== Sphingolipids in fasted Beagle dog plasma (baseline, prednisolone study) ==

Plasma was drawn from fasted adult Beagle dogs before a three-day prednisolone course. Sphingomyelins, ceramides, hexosyl- and lactosylceramides and GM3 gangliosides were quantified by targeted triple-quadrupole LC-MS/MS against internal standards.

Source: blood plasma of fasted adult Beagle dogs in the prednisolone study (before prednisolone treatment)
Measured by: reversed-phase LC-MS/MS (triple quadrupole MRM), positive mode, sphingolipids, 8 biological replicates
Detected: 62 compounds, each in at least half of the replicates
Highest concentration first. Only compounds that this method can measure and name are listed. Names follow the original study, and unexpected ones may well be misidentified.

SM 34:1
SM 36:1
SM 42:2
SM 40:1
SM 36:2
SM 41:1
SM 38:1
SM 42:1
SM 42:3
SM 34:2
SM 40:2
SM 41:2
LacCer 18:1;O2/16:0
SM 39:1
SM 34:0
GM3 18:1;O2/16:0
SM 32:1
SM 38:2
Cer 18:1;O2/22:0
GM3 18:1;O2/18:0
Cer 18:1;O2/24:0
Cer 18:1;O2/23:0
SM 43:1;O2
SM 43:2
Cer 18:1;O2/24:1
LacCer 18:1;O2/18:0
LacCer 18:1;O2/20:0
Cer 18:1;O2/16:0
Cer 18:1;O2/18:0
LacCer 18:1;O2/22:0
GM3 18:1;O2/24:1
Cer 18:1;O2/20:0
LacCer 18:1;O2/24:1
GM3 18:2;O2/18:0
SM 32:2
GM3 18:1;O2/22:0
LacCer 18:1;O2/24:0
SM 44:1;O2
Cer 18:1;O2/25:0
Cer 18:2;O2/22:0
Cer 18:2;O2/24:0
Cer 18:2;O2/23:0
HexCer 18:1;O2/16:0
GM3 18:2;O2/16:0
GlcCer 18:1;O2/24:0
GlcCer 18:1;O2/22:0
Cer 18:2;O2/24:1
GlcCer 18:1;O2/23:0
LacCer 18:2;O2/16:0
GM3 18:2;O2/20:0
GlcCer 18:1;O2/24:1
LacCer 18:2;O2/22:0
Cer 18:1;O2/25:1
Cer 18:2;O2/16:0
GM3 18:2;O2/24:1
GlcCer 18:1;O2/20:0
Cer 16:1;O2/24:0
Cer 18:2;O2/18:0
GlcCer 18:1;O2/18:0
GlcCer 18:1;O2/16:1
GlcCer 18:1;O2/25:0
GlcCer 18:2;O2/16:0

Sphingomyelin dominates, and SM 34:1 (most likely the palmitoyl species on a d18:1 base) is by far the largest single species. Among the glycosphingolipids, LacCer 18:1;O2/16:0 and GM3 18:1;O2/16:0 are the most abundant, while glucosylceramides occur only at trace levels.